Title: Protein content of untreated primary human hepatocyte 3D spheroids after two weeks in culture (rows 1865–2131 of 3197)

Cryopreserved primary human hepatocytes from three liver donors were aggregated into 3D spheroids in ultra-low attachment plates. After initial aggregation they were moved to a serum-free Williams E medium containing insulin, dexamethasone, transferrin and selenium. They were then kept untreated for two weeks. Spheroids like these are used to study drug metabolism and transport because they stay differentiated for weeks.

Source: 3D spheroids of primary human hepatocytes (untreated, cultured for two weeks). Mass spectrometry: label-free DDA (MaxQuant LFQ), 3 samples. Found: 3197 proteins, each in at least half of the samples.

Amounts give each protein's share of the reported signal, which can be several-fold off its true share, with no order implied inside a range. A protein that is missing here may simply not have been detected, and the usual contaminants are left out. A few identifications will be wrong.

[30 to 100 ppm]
- AADAT (Kynurenine/alpha-aminoadipate aminotransferase, mitochondrial)
- ABI1 (Abl interactor 1)
- ABLIM1 (Actin-binding LIM protein 1)
- ACY3 (N-acyl-aromatic-L-amino acid amidohydrolase (carboxylate-forming))
- ADIRF (Adipogenesis regulatory factor)
- ADSS2 (Adenylosuccinate synthetase isozyme 2)
- AFDN (Afadin)
- AFMID (Kynurenine formamidase)
- AGPAT5 (1-acyl-sn-glycerol-3-phosphate acyltransferase epsilon)
- ANP32B (Acidic leucine-rich nuclear phosphoprotein 32 family member B)
- ANP32E (Acidic leucine-rich nuclear phosphoprotein 32 family member E)
- AP1G1 (AP-1 complex subunit gamma-1)
- AP3B1 (AP-3 complex subunit beta-1)
- ARHGDIB (Rho GDP-dissociation inhibitor 2)
- ARPC5L (Actin-related protein 2/3 complex subunit 5-like protein)
- ATP2B4 (Plasma membrane calcium-transporting ATPase 4)
- ATP6V1C1 (V-type proton ATPase subunit C 1)
- ATPAF2 (ATP synthase mitochondrial F1 complex assembly factor 2)
- B2M (Beta-2-microglobulin)
- BPNT2 (Golgi-resident adenosine 3',5'-bisphosphate 3'-phosphatase)
- C1R (Complement C1r subcomponent)
- CADM1 (Cell adhesion molecule 1)
- CAPN5 (Calpain-5)
- CARS2 (Probable cysteine--tRNA ligase, mitochondrial)
- CASP6 (Caspase-6)
- CBX3 (Chromobox protein homolog 3)
- CCAR2 (Cell cycle and apoptosis regulator protein 2)
- CHCHD6 (MICOS complex subunit MIC25)
- CHID1 (Chitinase domain-containing protein 1)
- CIAO2A (Cytosolic iron-sulfur assembly component 2A)
- CIAPIN1 (Anamorsin)
- COL6A2 (Collagen alpha-2(VI) chain)
- CPNE1 (Copine-1)
- CPQ (Carboxypeptidase Q)
- CROT (Peroxisomal carnitine O-octanoyltransferase)
- CTSL (Procathepsin L)
- CUL1 (Cullin-1)
- CUL3 (Cullin-3)
- CXADR (Coxsackievirus and adenovirus receptor)
- CYFIP1 (Cytoplasmic FMR1-interacting protein 1)
- CYP4F12 (Cytochrome P450 4F12)
- D2HGDH (D-2-hydroxyglutarate dehydrogenase, mitochondrial)
- DAP3 (Small ribosomal subunit protein mS29)
- DCPS (m7GpppX diphosphatase)
- DDAH2 (Putative hydrolase DDAH2)
- DDI2 (Protein DDI1 homolog 2)
- DDX23 (Probable ATP-dependent RNA helicase DDX23)
- DDX60 (Probable ATP-dependent RNA helicase DDX60)
- DERA (Deoxyribose-phosphate aldolase)
- DERL1 (Derlin-1)
- DHRS2 (Dehydrogenase/reductase SDR family member 2, mitochondrial)
- DHRS3 (Short-chain dehydrogenase/reductase 3)
- DHRS7B (Dehydrogenase/reductase SDR family member 7B)
- DHRSX (Polyprenol dehydrogenase)
- DNAJB1 (DnaJ homolog subfamily B member 1)
- DPP7 (Dipeptidyl peptidase 2)
- DYNLRB1/DYNLRB2 (Dynein light chain roadblock-type 1)
- ECPAS (Proteasome adapter and scaffold protein ECM29)
- EDF1 (Endothelial differentiation-related factor 1)
- EIF1AX/EIF1AY (Eukaryotic translation initiation factor 1A, X-chromosomal)
- EIF2B4 (Translation initiation factor eIF2B subunit delta)
- ELOB (Elongin-B)
- ELOVL5 (Very long chain fatty acid elongase 5)
- EMC1 (ER membrane protein complex subunit 1)
- EMC7 (Endoplasmic reticulum membrane protein complex subunit 7)
- EML2 (Echinoderm microtubule-associated protein-like 2)
- ENPEP (Glutamyl aminopeptidase)
- EPB41 (Protein 4.1)
- ERH (Enhancer of rudimentary homolog)
- ESCO1 (N-acetyltransferase ESCO1)
- FAM107B (Protein FAM107B)
- FAM8A1 (Protein FAM8A1)
- FARSA (Phenylalanine--tRNA ligase alpha subunit)
- FARSB (Phenylalanine--tRNA ligase beta subunit)
- FGD4 (FYVE, RhoGEF and PH domain-containing protein 4)
- FGGY (FGGY carbohydrate kinase domain-containing protein)
- FKBP8 (Peptidyl-prolyl cis-trans isomerase FKBP8)
- FNTA (Protein farnesyltransferase/geranylgeranyltransferase type-1 subunit alpha)
- GAPVD1 (GTPase-activating protein and VPS9 domain-containing protein 1)
- GBA1 (Lysosomal acid glucosylceramidase)
- GDF15 (Growth/differentiation factor 15)
- GGCT (Gamma-glutamylcyclotransferase)
- GLS2 (Glutaminase liver isoform, mitochondrial)
- GNE (Bifunctional UDP-N-acetylglucosamine 2-epimerase/N-acetylmannosamine kinase)
- GNPAT (Dihydroxyacetone phosphate acyltransferase)
- GNS (N-acetylglucosamine-6-sulfatase)
- GOLIM4 (Golgi integral membrane protein 4)
- GORASP2 (Golgi reassembly-stacking protein 2)
- GPHN (Gephyrin)
- GPT2 (Alanine aminotransferase 2)
- GSDMD (Gasdermin-D)
- GTF2I (General transcription factor II-I)
- GYS1 (Glycogen [starch] synthase, muscle)
- HBS1L (HBS1-like protein)
- HDAC1 (Histone deacetylase 1)
- HEXA (Beta-hexosaminidase subunit alpha)
- HMGA1 (High mobility group protein HMG-I/HMG-Y)
- HSPG2 (Basement membrane-specific heparan sulfate proteoglycan core protein)
- ICAM1 (Intercellular adhesion molecule 1)
- IFIT3 (Interferon-induced protein with tetratricopeptide repeats 3)
- IGF2R (Cation-independent mannose-6-phosphate receptor)
- ILK (Scaffold protein ILK)
- IPO7 (Importin-7)
- IRGQ (Immunity-related GTPase family Q protein)
- IST1 (IST1 homolog)
- ITIH1 (Inter-alpha-trypsin inhibitor heavy chain H1)
- ITIH4 (Inter-alpha-trypsin inhibitor heavy chain H4)
- ITPR2 (Inositol 1,4,5-trisphosphate-gated calcium channel ITPR2)
- JPT2 (Jupiter microtubule associated homolog 2)
- KIF13B (Kinesin-like protein KIF13B)
- KIF5B (Kinesin-1 heavy chain)
- KRAS (GTPase KRas)
- KYAT3 (Kynurenine--oxoglutarate transaminase 3)
- LAMTOR1 (Ragulator complex protein LAMTOR1)
- LAMTOR3 (Ragulator complex protein LAMTOR3)
- LAMTOR5 (Ragulator complex protein LAMTOR5)
- LCP1 (Plastin-2)
- LDLR (Low-density lipoprotein receptor)
- LGMN (Legumain)
- LIMS1/LIMS2 (LIM and senescent cell antigen-like-containing domain protein 1)
- LIPA (Lysosomal acid lipase/cholesteryl ester hydrolase)
- LNPK (Endoplasmic reticulum junction formation protein lunapark)
- LRBA (Lipopolysaccharide-responsive and beige-like anchor protein)
- LUC7L2/LUC7L (Putative RNA-binding protein Luc7-like 2)
- LYRM4 (LYR motif-containing protein 4)
- LYRM7 (Complex III assembly factor LYRM7)
- MACF1 (Microtubule-actin cross-linking factor 1, isoforms 1/2/3/4/5)
- MACROH2A2 (Core histone macro-H2A.2)
- MAN2B1 (Lysosomal alpha-mannosidase)
- MAPRE1 (Microtubule-associated protein RP/EB family member 1)
- ME1 (NADP-dependent malic enzyme)
- MPC1 (Mitochondrial pyruvate carrier 1)
- MRPL1 (Large ribosomal subunit protein uL1m)
- MRPL14 (Large ribosomal subunit protein uL14m)
- MRPL49 (Large ribosomal subunit protein mL49)
- MRPS25 (Small ribosomal subunit protein mS25)
- MSRB2 (Methionine-R-sulfoxide reductase B2, mitochondrial)
- MTRES1 (Mitochondrial transcription rescue factor 1)
- MX1 (Interferon-induced GTP-binding protein Mx1)
- MYO18A (Unconventional myosin-XVIIIa)
- MYO6 (Unconventional myosin-VI)
- NCEH1 (Neutral cholesterol ester hydrolase 1)
- NCKAP1 (Nck-associated protein 1)
- NCSTN (Nicastrin)
- NDRG1 (Protein NDRG1)
- NDUFB6 (NADH dehydrogenase [ubiquinone] 1 beta subcomplex subunit 6)
- NDUFS6 (NADH dehydrogenase [ubiquinone] iron-sulfur protein 6, mitochondrial)
- NDUFV3 (NADH dehydrogenase [ubiquinone] flavoprotein 3, mitochondrial)
- NME3 (Nucleoside diphosphate kinase 3)
- NPC2 (NPC intracellular cholesterol transporter 2)
- NPLOC4 (Nuclear protein localization protein 4 homolog)
- NRAS/HRAS (GTPase NRas)
- NUDT21 (Cleavage and polyadenylation specificity factor subunit 5)
- OFD1 (Centriole and centriolar satellite protein OFD1)
- ORMDL3 (ORM1-like protein 3)
- OXSR1 (Serine/threonine-protein kinase OSR1)
- P4HA2 (Prolyl 4-hydroxylase subunit alpha-2)
- PAFAH1B2 (Platelet-activating factor acetylhydrolase IB subunit alpha2)
- PALM2AKAP2 (PALM2-AKAP2 fusion protein)
- PARP9 (Protein mono-ADP-ribosyltransferase PARP9)
- PBDC1 (Protein PBDC1)
- PBXIP1 (Pre-B-cell leukemia transcription factor-interacting protein 1)
- PCNP (PEST proteolytic signal-containing nuclear protein)
- PCYT1A (Choline-phosphate cytidylyltransferase A)
- PDCD5 (Programmed cell death protein 5)
- PDE12 (2',5'-phosphodiesterase 12)
- PEX11B (Peroxisomal membrane protein 11B)
- PEX11G (Peroxisomal membrane protein 11C)
- PHKA2 (Phosphorylase b kinase regulatory subunit alpha, liver isoform)
- PICALM (Phosphatidylinositol-binding clathrin assembly protein)
- PIN4 (Peptidyl-prolyl cis-trans isomerase NIMA-interacting 4)
- PLAA (Phospholipase A-2-activating protein)
- PLIN2 (Perilipin-2)
- PLIN4 (Perilipin-4)
- PML (Protein PML)
- PNPLA6 (Patatin-like phospholipase domain-containing protein 6)
- PNPT1 (Polyribonucleotide nucleotidyltransferase 1, mitochondrial)
- PPIF (Peptidyl-prolyl cis-trans isomerase F, mitochondrial)
- PPL (Periplakin)
- PPM1G (Protein phosphatase 1G)
- PPP4C (Serine/threonine-protein phosphatase 4 catalytic subunit)
- PPP6C (Serine/threonine-protein phosphatase 6 catalytic subunit)
- PPP6R2 (Serine/threonine-protein phosphatase 6 regulatory subunit 2)
- PRKACA (cAMP-dependent protein kinase catalytic subunit alpha)
- PRKCA (Protein kinase C alpha type)
- PROS1 (Vitamin K-dependent protein S)
- PRPS2 (Ribose-phosphate pyrophosphokinase 2)
- PRRC1 (Protein PRRC1)
- PTCD3 (Small ribosomal subunit protein mS39)
- PTGR2 (Prostaglandin reductase 2)
- PTPA (Serine/threonine-protein phosphatase 2A activator)
- PTPN11 (Tyrosine-protein phosphatase non-receptor type 11)
- PURA (Transcriptional activator protein Pur-alpha)
- RAB9A (Ras-related protein Rab-9A)
- RBM25 (RNA-binding protein 25)
- RDH13 (Retinol dehydrogenase 13)
- RECQL (ATP-dependent DNA helicase Q1)
- RFTN1 (Raftlin)
- RMDN1 (Regulator of microtubule dynamics protein 1)
- RO60 (RNA-binding protein RO60)
- RPS4Y1 (Small ribosomal subunit protein eS4, Y isoform 1)
- RTN4IP1 (NAD(P)H oxidoreductase RTN4IP1, mitochondrial)
- RUVBL2 (RuvB-like 2)
- S100A6 (Protein S100-A6)
- SAMHD1 (Deoxynucleoside triphosphate triphosphohydrolase SAMHD1)
- SCPEP1 (Retinoid-inducible serine carboxypeptidase)
- SCYL1 (N-terminal kinase-like protein)
- SDCBP (Syntenin-1)
- SDF4 (45 kDa calcium-binding protein)
- SDR39U1 (Epimerase family protein SDR39U1)
- SEC23IP (SEC23-interacting protein)
- SEPHS1 (Selenide, water dikinase 1)
- SEPSECS (O-phosphoseryl-tRNA(Sec) selenium transferase)
- SEPTIN6 (Septin-6)
- SF3A3 (Splicing factor 3A subunit 3)
- SFXN4 (Sideroflexin-4)
- SHPK (Sedoheptulokinase)
- SLC27A3 (Long-chain fatty acid transport protein 3)
- SLC29A1 (Equilibrative nucleoside transporter 1)
- SLC30A7 (Zinc transporter 7)
- SNRPB2 (U2 small nuclear ribonucleoprotein B'')
- SNRPN/SNRPB (Small nuclear ribonucleoprotein-associated protein N)
- SNX5 (Sorting nexin-5)
- SORBS1 (Sorbin and SH3 domain-containing protein 1)
- SORBS3 (Vinexin)
- SP100 (Nuclear autoantigen Sp-100)
- SPATA20 (Spermatogenesis-associated protein 20)
- SPATS2L (SPATS2-like protein)
- SRD5A1 (3-oxo-5-alpha-steroid 4-dehydrogenase 1)
- STAT2 (Signal transducer and activator of transcription 2)
- STAU1 (Double-stranded RNA-binding protein Staufen homolog 1)
- STK24/STK26 (Serine/threonine-protein kinase 24)
- SUGCT (Succinyl-CoA:glutarate CoA-transferase)
- SUN2 (SUN domain-containing protein 2)
- SUPV3L1 (ATP-dependent RNA helicase SUPV3L1, mitochondrial)
- SURF1 (Surfeit locus protein 1)
- TAGLN (Transgelin)
- TAT (Tyrosine aminotransferase)
- TAX1BP3 (Tax1-binding protein 3)
- TBC1D17 (TBC1 domain family member 17)
- TBC1D24 (TBC1 domain family member 24)
- TFIP11 (Tuftelin-interacting protein 11)
- TFR2 (Transferrin receptor protein 2)
- TFRC (Transferrin receptor protein 1)
- TIAL1/TIA1 (Nucleolysin TIAR)
- TIMM50 (Mitochondrial import inner membrane translocase subunit TIM50)
- TMBIM1 (Protein lifeguard 3)
- TMED1 (Transmembrane emp24 domain-containing protein 1)
- TMEM135 (Transmembrane protein 135)
- TMEM256 (Transmembrane protein 256)
- TMEM43 (Transmembrane protein 43)
- TOP1 (DNA topoisomerase 1)
- TRIM22 (E3 ubiquitin-protein ligase TRIM22)
- TRMT10C (tRNA methyltransferase 10 homolog C)
- TSN (Translin)
- TXLNA (Alpha-taxilin)
- U2AF2 (Splicing factor U2AF 65 kDa subunit)
- UAP1 (UDP-N-acetylhexosamine pyrophosphorylase)
- UBA6 (Ubiquitin-like modifier-activating enzyme 6)
- UBR4 (E3 ubiquitin-protein ligase UBR4)
- UCHL5 (Ubiquitin carboxyl-terminal hydrolase isozyme L5)
- USP47 (Ubiquitin carboxyl-terminal hydrolase 47)
- USP9X (Ubiquitin carboxyl-terminal hydrolase 9X)
- VAC14 (Protein VAC14 homolog)
- VPS28 (Vacuolar protein sorting-associated protein 28 homolog)
- WNK1 (Serine/threonine-protein kinase WNK1)
- XPNPEP3 (Xaa-Pro aminopeptidase 3)